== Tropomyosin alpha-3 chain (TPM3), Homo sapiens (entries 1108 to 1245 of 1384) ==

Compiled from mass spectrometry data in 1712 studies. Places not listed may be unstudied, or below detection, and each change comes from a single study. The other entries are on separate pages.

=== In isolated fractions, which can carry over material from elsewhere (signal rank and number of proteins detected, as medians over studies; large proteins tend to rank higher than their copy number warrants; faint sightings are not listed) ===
HCC4018 cells, culture medium — rank 350 of 1500 (1 study)
HCT116 cells, cytoplasm — rank 530 of 3200 (1 study)
bronchoalveolar lavage fluid, depleted of abundant proteins — rank 380 of 1700 (1 study)
U2OS cells, mitochondrial membranes — rank 570 of 3600 (1 study)
kidney tubulointerstitium, cellular fraction — rank 430 of 2000 (1 study)
HD-MB03 cells, nucleus — rank 450 of 2200 (1 study)
fibroblasts, organelles (Homo sapiens with Murine respirovirus) — rank 800 of 6700 (1 study)
H1299 cells, nuclear inclusions — rank 570 of 3300 (1 study)
skin, amyloid fibril extract — rank 430 of 1900 (1 study)
engineered vascular tissue, ECM-enriched extract (guanidine) — rank 900 of 7800 (1 study)
virions (Human betaherpesvirus 5 with Homo sapiens) — rank 490 of 2300 (2 studies, 300 to 680)
HIPEC cells, extracellular vesicles (Homo sapiens with Human betaherpesvirus 5) — rank 490 of 2300 (1 study)
HEK293T cells, mitochondria — rank 540 of 2800 (1 study)
seminal plasma, extracellular vesicles — rank 520 of 2200 (1 study)
HAP1 cells, mitochondria — rank 580 of 2700 (1 study)
substantia nigra, neuromelanin granules — rank 460 of 1800 (1 study)
induced pluripotent stem cells, mitochondria-enriched membranes — rank 640 of 3300 (1 study)
JEG-3 cells, extracellular vesicles (Homo sapiens with Zika virus) — rank 450 of 1600 (1 study)
NCCIT cells, membranes — rank 650 of 3400 (1 study)
C91/PL cells, virions (Homo sapiens with Human T-lymphotropic virus 1) — rank 510 of 2100 (1 study)
MDA-MB-231 cells, culture medium — rank 580 of 2700 (3 studies, 130 to 640)
HEK293T cells, microsomes — rank 890 of 6400 (1 study)
engineered vascular tissue, soluble extract — rank 1000 of 8100 (1 study)
HIPEC cells, extracellular vesicles — rank 540 of 2200 (1 study)
white matter, extracellular vesicles — rank 680 of 3500 (1 study)
HUVEC, extracellular matrix deposit — rank 480 of 1700 (1 study)
THP-1 cells, culture medium — rank 520 of 2000 (1 study)
MM.1S cells, cell surface — rank 630 of 2900 (1 study)
PC-3 cells, extracellular vesicles — rank 710 of 3600 (1 study)
urine, extracellular vesicles — rank 490 of 1700 (1 study)
JEG-3 cells, extracellular vesicles — rank 480 of 1600 (1 study)
fibroblasts, mitochondria-enriched membranes — rank 670 of 3100 (1 study)
PANC-1 cells, extracellular vesicles — rank 620 of 2500 (1 study)
Kelly cells, plasma membrane — rank 710 of 3400 (1 study)
fibroblasts, organelles — rank 1000 of 6700 (1 study)
IMR-5 cells, plasma membrane — rank 840 of 4500 (1 study)
pancreatic cancer cell lines, cell surface — rank 760 of 3600 (1 study)
IMR-90 cells, insoluble fraction — rank 1100 of 7300 (1 study)
RPMI 8226 cells, cell surface — rank 700 of 2900 (2 studies, 660 to 730)
pancreatic cancer cell lines, nucleus — rank 700 of 2800 (1 study)
SiHa cells, cytoplasm — rank 620 of 2200 (1 study)
BEAS-2B cells, nucleus — rank 800 of 3600 (1 study)
K562 cells, lysosomal insoluble fraction — rank 810 of 3600 (1 study)
fetal cortex cerebroids, soluble ECM fraction — rank 730 of 2800 (1 study)
K562 cells, mitochondria insoluble fraction — rank 720 of 2700 (1 study)
HCT116 cells, nucleus — rank 910 of 4100 (2 studies, 910 to 920)
liver, microsomes — rank 890 of 3800 (1 study)
Huh7 cells, nucleus — rank 940 of 4200 (1 study)
myoblasts, membranes — rank 790 of 3000 (1 study)
HEK293T cells, lysosomes — rank 760 of 2700 (1 study)
AMO-1 cells, cell surface — rank 860 of 3300 (2 studies, 840 to 880)
retina, RIPA buffer extract — rank 1100 of 4600 (1 study)
SU-DHL-5 cells, chromatin — rank 980 of 3400 (1 study)
NGP cells, plasma membrane — rank 1200 of 5500 (1 study)
glioblastoma cells, mitochondria-associated membranes — rank 1600 of 7500 (1 study)
HEK293 cells, chromatin — rank 1200 of 4500 (1 study)
LAPC-4 cells, extracellular vesicles — rank 1500 of 5600 (1 study)

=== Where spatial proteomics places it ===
cytosol — U2OS cells, HFFF2 cells, SGBS preadipocytes, THP-1 cells, iNeurons, HaCaT cells, CFBE41o- cells, A549 cells
cytoplasm — MRC-5 cells, fibroblasts, HCT116 cells

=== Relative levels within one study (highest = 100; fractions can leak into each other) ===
haematopoietic and lymphoid cancer cell lines 100, kidney cancer cell lines 90, biliary tract cancer cell lines 78, ovary cancer cell lines 73, down to endometrium cancer cell lines 41
induced pluripotent stem cells 100, neural progenitor cells 90, cortical neurons 33
hepatic stellate cells 100, Kupffer cells 74, liver sinusoidal endothelial cells 49, hepatocytes 29
HT-29 cells 100, induced pluripotent stem cells 88, RKO cells 45
PL-21 cells 100, SET-2 cells 90, UT-7 cells 82, HEL92.1.7 cells 80, down to HL-60 cells 28
G-361 cells 100, SK-MEL-3 cells 99, SH-4 cells 66, RPMI-7951 cells 62, down to A375 cells 48
SU.86.86 cells 100, KYSE-270 cells 97, TT cells 80, COR-L24 cells 44
AsPC-1 cells 100, Hs 766T cells 84, PL45 cells 62, MIA PaCa-2 cells 47
foreskin fibroblasts 100, 2102Ep cells 39, embryonic stem cells 32
fractions of trophectoderm stem cells: whole 100, extracellular vesicles 29, nanovesicles 7
SK-N-AS cells 100, CAL-33 cells 63, Jurkat cells 56, HEK293T cells 34
vertebra 100, skull 61, pelvis 42
stromal vascular fraction 100, white adipose tissue 33, adipocytes 6
RPE1 cells 100, U2OS cells 89, HCT116 cells 72, HEK293T cells 50
SNU-387 cells 100, Hep3B cells 61, SNU-182 cells 54, PH5CH hepatocytes 52, down to PLC/PRF/5 cells 15
NCI-H2030 cells 100, BLM cells 90, SK-MEL-147 cells 75, NCI-H1975 cells 68, down to Jurkat cells 42
lung cancer cell lines culture medium 100, colorectal cancer cell lines culture medium 67, cancer-associated fibroblasts culture medium 63, pancreatic cancer cell lines culture medium 36
SW1990 cells 100, Panc 10.05 cells 8, AsPC-1 cells 8, HPAC cells 7, down to MIA PaCa-2 cells 4
SNU-387 cells 100, Hep3B cells 61, SNU-182 cells 54, PH5CH cells 51, down to PLC/PRF/5 cells 15
NCI-H23 cells culture medium 100, NCI-H1437 cells culture medium 66, NCI-H1975 cells culture medium 37
CaOV3 cells 100, KURAMOCHI cells 85, SK-OV-3 cells 73, JHOC-5 cells 65, down to IGROV1 cells 44
red blood cells 100, reticulocytes 41, bone marrow reticulocytes 22
gastric tumor tissue immune cells 100, gastric tumor tissue 84, gastric tumor stroma 40
fractions of HEK293T cells: microsomes 100, whole 66, REEP5-positive ER membrane vesicles 50
fractions of HEK293T cells: whole 100, microsomes 84, SEC61b-positive ER membrane vesicles 43
fractions of aorta: anion exchange early peak 100, anion exchange late peak 6, whole extract 5
fractions of MDA-MB-231 cells: large extracellular vesicles 100, motile vesicles 39, blebbisomes 29, small extracellular vesicles 11

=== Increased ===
PeS-9 (4 µM, 48 h) vs DMSO vehicle [human 22Rv1 prostate cancer cells]: 2.3-fold (n=3)
doxycycline-induced EWSR1-FLI1 knockdown vs untreated [human A673 Ewing sarcoma cells with doxycycline-inducible EWSR1-FLI1 shRNA]: 1.9-fold (n=3)
24 h after induction vs uninduced, both DMSO vehicle [chromatin fraction of human BLaER1 cells]: 1.6-fold (n=3)
activated platelet-rich plasma vs platelet-poor plasma [blood plasma fractions of elderly patients after depletion of abundant proteins]: 70-fold (n=32)
SARS-CoV-2 infection (24 h) vs mock [human Calu-3 cells]: 1.3-fold (n=3)
hESC-macrophage engraftment vs no macrophages, day 3 [engineered cardiac microtissues from human embryonic stem cell-derived cardiomyocytes and fibroblasts]: 3-fold (n=7)
hESC-macrophage engraftment vs no macrophages, day 14 [engineered cardiac microtissues from human embryonic stem cell-derived cardiomyocytes and fibroblasts]: 5.8-fold (n=9)
complicated lesion vs healthy artery [human carotid artery tissue]: quantified only in Complicated lesion (n=5)
complicated lesion vs atheromatous plaque [human carotid artery tissue]: quantified only in Complicated lesion (n=5)
subarachnoid hemorrhage vs control [cerebrospinal fluid from human patients]: 2-fold (n=4)
3D bioreactor vs 2D plate culture, supermeres [conditioned medium of human DiFi colorectal cancer cells]: 2.3-fold (n=3)
neoplastic parenchyma vs histologically healthy acinar parenchyma [microdissected parenchymal regions of pancreas from pancreatic ductal adenocarcinoma patients]: 1.6-fold (n=9)
5 µM FRB44 vs untreated [patient-derived GNS166 glioma stem cells cultured as adherent neural stem cell cultures]: 2.6-fold (n=4)
5 µM FRB56 vs untreated [patient-derived GNS166 glioma stem cells cultured as adherent neural stem cell cultures]: 2.6-fold (n=4)
CSC-enriched spheroids in serum-free 3D culture vs adherent parental cells in serum-containing medium [human HCT116 colorectal cancer cells]: 1.7-fold (n=3)
COX6B1 knockout vs wild type [human HEK293 cells]: 1.5-fold (n=3)
MLN4924 (2 µM, 24 h) vs DMSO [human HEK293T cells]: 1.5-fold (n=3)
15 µM BI8626 (24 h) vs DMSO vehicle [human HEK293T cells]: 1.8-fold (n=4)
LYSET knockout vs wild type [lysosomes purified from human HEK293T cells]: 1.6-fold (n=3)
PSTK knockout vs wild type, both treated with BSO [human HT-1080 cells]: 4.5-fold (n=5)
BSO vs untreated, in PSTK knockout cells [human HT-1080 cells]: 3.8-fold (n=5)
25 µM mitragynine (24 h) vs DMSO vehicle [human HT-29 colorectal adenocarcinoma cells]: 1.6-fold (n=5)
Zika virus infection vs mock, in empty-vector control cells [human Huh7.5 hepatoma cells transduced with lentivirus]: 2-fold (n=4)
dengue virus 2 infection vs mock, in empty-vector control cells [human Huh7.5 hepatoma cells transduced with lentivirus]: 1.7-fold (n=5)
aneurysm tissue without thrombus vs control aorta [infrarenal abdominal aorta tissue from human adults]: 4.1-fold (n=5)
day 4 of differentiation vs day 0 iPSCs [human Ff-I01 iPSCs differentiated into hepatocyte-like cells in 2D culture]: 1.3-fold (n=2)
day 7 of differentiation vs day 0 iPSCs [human Ff-I01 iPSCs differentiated into hepatocyte-like cells in 2D culture]: 1.4-fold (n=3)
day 9 of differentiation vs day 0 iPSCs [human Ff-I01 iPSCs differentiated into hepatocyte-like cells in 2D culture]: 1.5-fold (n=3)
day 11 of differentiation vs day 0 iPSCs [human Ff-I01 iPSCs differentiated into hepatocyte-like cells in 2D culture]: 2-fold (n=3); this study has 3 more such comparisons
apical-out suspension culture vs Matrigel culture, both in differentiation medium for 6 days [human jejunal enteroids derived from adult stem cells]: 1.7-fold (n=4)
MYLIP knockdown vs non-targeting control [lysosomes isolated by Lyso-IP from human K562 CRISPRi cells (total lysosomal extract)]: 1.5-fold (n=3)
differentiation day 2 (48 h) vs proliferating myoblasts (day -1) [immortalized human KM155C25 skeletal muscle satellite cells]: 1.5-fold (n=3)
differentiation day 3 (72 h) vs proliferating myoblasts (day -1) [immortalized human KM155C25 skeletal muscle satellite cells]: 2.5-fold (n=3)
differentiation day 4 (96 h) vs proliferating myoblasts (day -1) [immortalized human KM155C25 skeletal muscle satellite cells]: 3.2-fold (n=3)
severe alcohol-related hepatitis vs healthy liver [RIPA-soluble protein fraction of human liver tissue]: 3.1-fold (n=11)
alcohol-related cirrhosis vs healthy liver [RIPA-soluble protein fraction of human liver tissue]: 2.4-fold (n=11)
TGF-β1 (10 days) vs untreated [human MCF10A cells]: 1.4-fold (n=2)
palbociclib (7 days) vs DMSO [serum-free culture medium of human MDA-MB-231 breast cancer cells]: 2-fold (n=3)
doxycycline-induced EWSR1-FLI1 knockdown vs untreated [human MHH-ES-1 Ewing sarcoma cells with doxycycline-inducible EWSR1-FLI1 shRNA]: 1.5-fold (n=3)
0.5 µM azacytidine vs untreated [human MOLM-13 acute myeloid leukemia cells]: 1.5-fold (n=4)
IGF1 supplementation vs none, day 9 of differentiation [primary human myotubes differentiated in culture from skeletal muscle myoblasts in serum-free medium]: 1.5-fold (n=4)
acinar cell carcinoma vs normal [formalin-fixed paraffin-embedded pancreas tissue from people]: 1.7-fold (n=9)
pancreatic ductal adenocarcinoma vs normal [formalin-fixed paraffin-embedded pancreas tissue from people]: 2.4-fold (n=9)
5 uM brequinar (24 h) vs DMSO [human PaTu-8988T pancreatic cancer cells]: 1.4-fold (n=3)
erythrocytes vs circulating reticulocytes [human erythrocytes isolated from peripheral blood vs human circulating reticulocytes isolated from peripheral blood]: 2.3-fold (n=4)
blood frozen at -80 °C for 21 days vs fresh, ultracentrifuged vesicles [erythrocyte membrane vesicles from human donor erythrocytes, purified by ultracentrifugation on a citrate cushion]: 7.3-fold (n=3)
day 8 vs day 0 of neuronal induction, 2D culture [human ReNcell neural stem cells differentiated into neurons]: 1.7-fold (n=2)
day 18 vs day 0 of neuronal induction, 2D culture [human ReNcell neural stem cells differentiated into neurons]: 1.5-fold (n=2)
12 h after enzymatic dissociation vs undissociated monolayer [human induced pluripotent stem cell-derived retinal pigment epithelium monolayers]: 1.4-fold (n=3)
48 h after enzymatic dissociation vs undissociated monolayer [human induced pluripotent stem cell-derived retinal pigment epithelium monolayers]: 1.4-fold (n=3)
10 µM TBBPA vs DMSO (8 days) [in vitro differentiated human SGBS adipocytes]: 2.5-fold (n=4)
differentiation for 10 days vs undifferentiated, wild type [human SH-SY5Y neuroblastoma cells]: 2.1-fold (n=3)